== LOC107932439 (pyruvate decarboxylase) in Gossypium hirsutum ==

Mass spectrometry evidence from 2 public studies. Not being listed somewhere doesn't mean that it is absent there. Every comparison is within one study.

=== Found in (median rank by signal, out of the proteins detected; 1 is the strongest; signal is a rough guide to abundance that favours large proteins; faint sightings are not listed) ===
- mature pollen	#250 of 4400 (1 study)
- pollen	#230 of 810 (1 study)
- pollen, binucleate microspore stage	#1500 of 4500 (1 study)
- pollen, uninucleate microspore stage	#2900 of 4400 (1 study)
- pollen, tetrad stage	#3000 of 4400 (1 study)